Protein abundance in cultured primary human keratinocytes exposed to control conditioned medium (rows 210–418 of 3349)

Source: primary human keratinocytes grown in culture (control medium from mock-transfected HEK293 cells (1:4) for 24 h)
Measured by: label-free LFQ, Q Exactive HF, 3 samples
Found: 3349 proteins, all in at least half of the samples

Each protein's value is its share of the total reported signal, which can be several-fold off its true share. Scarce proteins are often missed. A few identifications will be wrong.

210. Nesprin-1 (SYNE1): 0.078%
211. Vacuolar protein sorting-associated protein 35 (VPS35): 0.078%
212. Importin subunit beta-1 (KPNB1): 0.078%
213. Galectin-7 (LGALS7): 0.077%
214. Activated RNA polymerase II transcriptional coactivator p15 (SUB1): 0.076%
215. Bifunctional phosphoribosylaminoimidazole carboxylase/phosphoribosylaminoimidazole succinocarboxamide synthetase (PAICS): 0.076%
216. Thioredoxin domain-containing protein 17 (TXNDC17): 0.076%
217. T-complex protein 1 subunit eta (CCT7): 0.075%
218. Tubulin alpha-1C chain (TUBA1C): 0.075%
219. Prohibitin 1 (PHB1): 0.075%
220. T-complex protein 1 subunit gamma (CCT3): 0.075%
221. Small ribosomal subunit protein eS28 (RPS28): 0.075%
222. Coactosin-like protein (COTL1): 0.075%
223. Sarcoplasmic/endoplasmic reticulum calcium ATPase 2 (ATP2A2): 0.075%
224. ADP-ribosylation factor 1 (ARF1/ARF3): 0.074%
225. Rab GDP dissociation inhibitor beta (GDI2): 0.074%
226. Plastin-3 (PLS3): 0.074%
227. Lysosome-associated membrane glycoprotein 1 (LAMP1): 0.074%
228. Ras-related C3 botulinum toxin substrate 1 (RAC1/RAC3): 0.074%
229. Large ribosomal subunit protein uL4 (RPL4): 0.073%
230. Neuroblast differentiation-associated protein AHNAK (AHNAK): 0.073%
231. Heterogeneous nuclear ribonucleoproteins A2/B1 (HNRNPA2B1): 0.072%
232. Staphylococcal nuclease domain-containing protein 1 (SND1): 0.072%
233. ATPase inhibitor, mitochondrial (ATP5IF1): 0.072%
234. Transmembrane emp24 domain-containing protein 9 (TMED9): 0.072%
235. Actin-related protein 2/3 complex subunit 4 (ARPC4): 0.072%
236. CD44 antigen (CD44): 0.072%
237. Gelsolin (GSN): 0.071%
238. Sulfide:quinone oxidoreductase, mitochondrial (SQOR): 0.071%
239. Large ribosomal subunit protein eL21 (RPL21): 0.071%
240. Transcription factor BTF3 (BTF3): 0.071%
241. Costars family protein ABRACL (ABRACL): 0.071%
242. Integrin alpha-2 (ITGA2): 0.07%
243. D-3-phosphoglycerate dehydrogenase (PHGDH): 0.07%
244. Large ribosomal subunit protein uL5 (RPL11): 0.07%
245. Tubulin alpha-1A chain (TUBA1A/TUBA3D/TUBA3C): 0.07%
246. Ubiquitin-conjugating enzyme E2 N (UBE2N/UBE2NL): 0.069%
247. Laminin subunit alpha-3 (LAMA3): 0.069%
248. X-ray repair cross-complementing protein 6 (XRCC6): 0.069%
249. Synaptic vesicle membrane protein VAT-1 homolog (VAT1): 0.068%
250. Hypoxia up-regulated protein 1 (HYOU1): 0.068%
251. Cytochrome c oxidase subunit 4 isoform 1, mitochondrial (COX4I1): 0.068%
252. Ras-related protein Rab-5C (RAB5C): 0.068%
253. Dolichyl-diphosphooligosaccharide--protein glycosyltransferase 48 kDa subunit (DDOST): 0.068%
254. ATP-dependent 6-phosphofructokinase, platelet type (PFKP): 0.068%
255. T-complex protein 1 subunit epsilon (CCT5): 0.067%
256. Collagen alpha-1(XVII) chain (COL17A1): 0.067%
257. 6-phosphogluconate dehydrogenase, decarboxylating (PGD): 0.067%
258. Hepatoma-derived growth factor (HDGF): 0.067%
259. Glutathione S-transferase omega-1 (GSTO1): 0.067%
260. Large ribosomal subunit protein uL1 (RPL10A): 0.066%
261. Serine/threonine-protein phosphatase 2A 65 kDa regulatory subunit A alpha isoform (PPP2R1A): 0.066%
262. Proteasome subunit alpha type-2 (PSMA2): 0.066%
263. Proteasome subunit alpha type-7 (PSMA7): 0.066%
264. Protein ERGIC-53 (LMAN1): 0.066%
265. Cathepsin D (CTSD): 0.066%
266. Nucleolin (NCL): 0.066%
267. Heat shock 70 kDa protein 4 (HSPA4): 0.066%
268. PDZ and LIM domain protein 1 (PDLIM1): 0.065%
269. Transaldolase (TALDO1): 0.065%
270. Vinculin (VCL): 0.065%
271. Calmodulin-like protein 3 (CALML3): 0.065%
272. Clathrin light chain B (CLTB): 0.065%
273. Guanine nucleotide-binding protein G(I)/G(S)/G(O) subunit gamma-12 (GNG12): 0.064%
274. Heterogeneous nuclear ribonucleoprotein D0 (HNRNPD): 0.064%
275. Alcohol dehydrogenase class-3 (ADH5): 0.064%
276. Ras-related protein Rab-10 (RAB10): 0.064%
277. Small ribosomal subunit protein uS11 (RPS14): 0.064%
278. High mobility group protein HMG-I/HMG-Y (HMGA1): 0.063%
279. Leukocyte elastase inhibitor (SERPINB1): 0.063%
280. Tubulin alpha-4A chain (TUBA4A): 0.063%
281. F-actin-capping protein subunit beta (CAPZB): 0.063%
282. Dolichyl-diphosphooligosaccharide--protein glycosyltransferase subunit 2 (RPN2): 0.063%
283. Prosaposin (PSAP): 0.062%
284. Eukaryotic translation initiation factor 6 (EIF6): 0.062%
285. Spliceosome RNA helicase DDX39B (DDX39B): 0.062%
286. Guanine nucleotide-binding protein G(i) subunit alpha-2 (GNAI2): 0.062%
287. OCIA domain-containing protein 2 (OCIAD2): 0.062%
288. Heterogeneous nuclear ribonucleoprotein M (HNRNPM): 0.061%
289. Serpin H1 (SERPINH1): 0.061%
290. Integrin beta-6 (ITGB6): 0.061%
291. Large neutral amino acids transporter small subunit 1 (SLC7A5): 0.061%
292. Actin-related protein 2/3 complex subunit 3 (ARPC3): 0.061%
293. Complement component 1 Q subcomponent-binding protein, mitochondrial (C1QBP): 0.061%
294. Asparagine--tRNA ligase, cytoplasmic (NARS1): 0.061%
295. Proteasome subunit alpha type-3 (PSMA3): 0.061%
296. Nuclear transport factor 2 (NUTF2): 0.061%
297. T-complex protein 1 subunit alpha (TCP1): 0.061%
298. Malate dehydrogenase, cytoplasmic (MDH1): 0.061%
299. Phosphoserine aminotransferase (PSAT1): 0.06%
300. Annexin A8 (ANXA8): 0.06%
301. Actin-related protein 2/3 complex subunit 5 (ARPC5): 0.06%
302. 14-3-3 protein eta (YWHAH): 0.06%
303. Vesicle-associated membrane protein-associated protein A (VAPA): 0.06%
304. Small ribosomal subunit protein eS1 (RPS3A): 0.06%
305. Cytochrome c oxidase subunit 5A, mitochondrial (COX5A): 0.059%
306. Cytoskeleton-associated protein 4 (CKAP4): 0.059%
307. TIR domain-containing adapter molecule 2 (TICAM2/TMED7): 0.059%
308. Citrate synthase, mitochondrial (CS): 0.059%
309. Macrophage-capping protein (CAPG): 0.059%
310. Calponin-2 (CNN2): 0.059%
311. Transforming protein RhoA (RHOA): 0.058%
312. Small ribosomal subunit protein uS9 (RPS16): 0.058%
313. Tropomyosin alpha-1 chain (TPM1): 0.058%
314. Annexin A6 (ANXA6): 0.058%
315. Heterogeneous nuclear ribonucleoproteins C1/C2 (HNRNPC): 0.058%
316. Protein S100-A13 (S100A13): 0.058%
317. Large ribosomal subunit protein eL22 (RPL22): 0.058%
318. Polypyrimidine tract-binding protein 1 (PTBP1): 0.057%
319. Histone H2A.V (H2AZ2/H2AZ1): 0.057%
320. Ras GTPase-activating-like protein IQGAP1 (IQGAP1): 0.057%
321. Dipeptidyl peptidase 1 (CTSC): 0.057%
322. Stathmin (STMN1): 0.057%
323. Thioredoxin-dependent peroxide reductase, mitochondrial (PRDX3): 0.057%
324. Peroxiredoxin-2 (PRDX2): 0.057%
325. Stress-induced-phosphoprotein 1 (STIP1): 0.057%
326. Peroxiredoxin-6 (PRDX6): 0.057%
327. ATP-citrate synthase (ACLY): 0.057%
328. Nucleosome assembly protein 1-like 4 (NAP1L4): 0.057%
329. X-ray repair cross-complementing protein 5 (XRCC5): 0.056%
330. Small ribosomal subunit protein uS5 (RPS2): 0.056%
331. Persulfide dioxygenase ETHE1, mitochondrial (ETHE1): 0.056%
332. Creatine kinase U-type, mitochondrial (CKMT1A): 0.056%
333. Rho-related GTP-binding protein RhoG (RHOG): 0.056%
334. Vesicle-associated membrane protein 3 (VAMP3): 0.056%
335. Cytochrome c oxidase subunit 5B, mitochondrial (COX5B): 0.055%
336. Heterogeneous nuclear ribonucleoprotein L (HNRNPL): 0.055%
337. NADH dehydrogenase [ubiquinone] 1 beta subcomplex subunit 5, mitochondrial (NDUFB5): 0.055%
338. Adenine phosphoribosyltransferase (APRT): 0.055%
339. Tubulin-specific chaperone A (TBCA): 0.054%
340. Adipogenesis regulatory factor (ADIRF): 0.054%
341. Cytochrome b5 type B (CYB5B): 0.054%
342. Keratin, type II cytoskeletal 5 (KRT5): 0.054%
343. Small ribosomal subunit protein uS10 (RPS20): 0.054%
344. Coatomer subunit gamma-1 (COPG1): 0.054%
345. Ferritin light chain (FTL): 0.054%
346. Small ubiquitin-related modifier 2 (SUMO2): 0.054%
347. Large ribosomal subunit protein eL32 (RPL32): 0.054%
348. Inorganic pyrophosphatase (PPA1): 0.053%
349. Calpain-2 catalytic subunit (CAPN2): 0.053%
350. Sodium/potassium-transporting ATPase subunit alpha-1 (ATP1A1): 0.053%
351. Perilipin-3 (PLIN3): 0.053%
352. Nucleosome assembly protein 1-like 1 (NAP1L1): 0.053%
353. Solute carrier family 2, facilitated glucose transporter member 1 (SLC2A1): 0.053%
354. Non-POU domain-containing octamer-binding protein (NONO): 0.053%
355. Elongation factor Tu, mitochondrial (TUFM): 0.053%
356. Proteasome subunit beta type-5 (PSMB5): 0.053%
357. Ras-related protein Rap-1b (RAP1B/RAP1BL): 0.053%
358. Proteasome subunit beta type-6 (PSMB6): 0.053%
359. Ran-specific GTPase-activating protein (RANBP1): 0.052%
360. Proteasome subunit alpha type-6 (PSMA6): 0.052%
361. Small nuclear ribonucleoprotein Sm D3 (SNRPD3): 0.052%
362. Glutamate dehydrogenase 1, mitochondrial (GLUD1/GLUD2): 0.052%
363. Desmoplakin (DSP): 0.052%
364. Thymidylate kinase (DTYMK): 0.052%
365. 3-beta-hydroxysteroid-Delta(8),Delta(7)-isomerase (EBP): 0.052%
366. Cytochrome c (CYCS): 0.052%
367. Chloride intracellular channel protein 4 (CLIC4): 0.052%
368. Tumor protein D54 (TPD52L2): 0.052%
369. ERO1-like protein alpha (ERO1A): 0.052%
370. Heterogeneous nuclear ribonucleoprotein H (HNRNPH1): 0.052%
371. Jupiter microtubule associated homolog 1 (JPT1): 0.051%
372. Protein NDRG1 (NDRG1): 0.051%
373. Proteasome subunit beta type-1 (PSMB1): 0.051%
374. Tryptophan--tRNA ligase, cytoplasmic (WARS1): 0.051%
375. 26S proteasome non-ATPase regulatory subunit 2 (PSMD2): 0.051%
376. Acyl carrier protein, mitochondrial (NDUFAB1): 0.051%
377. Ribosomal protein eS27-like (RPS27L): 0.051%
378. Splicing factor, proline- and glutamine-rich (SFPQ): 0.051%
379. Transcription intermediary factor 1-beta (TRIM28): 0.05%
380. Plectin (PLEC): 0.05%
381. Signal peptidase complex subunit 2 (SPCS2): 0.05%
382. Thioredoxin reductase 1, cytoplasmic (TXNRD1): 0.05%
383. PHD and RING finger domain-containing protein 1 (PHRF1): 0.05%
384. Carbonyl reductase [NADPH] 1 (CBR1): 0.05%
385. Leucine-rich repeat-containing protein 59 (LRRC59): 0.049%
386. Peroxisomal multifunctional enzyme type 2 (HSD17B4): 0.049%
387. Large ribosomal subunit protein eL13 (RPL13): 0.049%
388. Proteasome subunit beta type-2 (PSMB2): 0.049%
389. Ubiquitin-conjugating enzyme E2 variant 1 (UBE2V1): 0.049%
390. Large ribosomal subunit protein eL30 (RPL30): 0.048%
391. Trifunctional enzyme subunit beta, mitochondrial (HADHB): 0.048%
392. D-dopachrome decarboxylase (DDT/DDTL): 0.048%
393. Catechol O-methyltransferase (COMT): 0.048%
394. Four and a half LIM domains protein 1 (FHL1): 0.048%
395. Glucosidase 2 subunit beta (PRKCSH): 0.048%
396. ATP synthase peripheral stalk subunit b, mitochondrial (ATP5PB): 0.048%
397. Myotrophin (MTPN): 0.048%
398. Nuclear migration protein nudC (NUDC): 0.048%
399. Ras-related protein Ral-A (RALA): 0.048%
400. Purine nucleoside phosphorylase (PNP): 0.048%
401. Vesicle-associated membrane protein 8 (VAMP8): 0.047%
402. Adenylate kinase 2, mitochondrial (AK2): 0.047%
403. Large ribosomal subunit protein eL18 (RPL18): 0.047%
404. Myeloid-derived growth factor (MYDGF): 0.047%
405. Ornithine aminotransferase, mitochondrial (OAT): 0.047%
406. ATP synthase F(1) complex subunit gamma, mitochondrial (ATP5F1C): 0.047%
407. Trifunctional enzyme subunit alpha, mitochondrial (HADHA): 0.046%
408. Hexokinase-1 (HK1): 0.046%
409. Ras-related protein Rab-14 (RAB14): 0.046%
410. Small ribosomal subunit protein eS8 (RPS8): 0.046%
411. Large ribosomal subunit protein eL43 (RPL37A): 0.046%
412. Fumarate hydratase, mitochondrial (FH): 0.046%
413. Glycine--tRNA ligase (GARS1): 0.046%
414. Actin-related protein 2/3 complex subunit 2 (ARPC2): 0.046%
415. Small ribosomal subunit protein eS19 (RPS19): 0.045%
416. Dihydropyrimidinase-related protein 2 (DPYSL2): 0.045%
417. Small nuclear ribonucleoprotein Sm D1 (SNRPD1): 0.045%
418. Acetyl-CoA acetyltransferase, cytosolic (ACAT2): 0.045%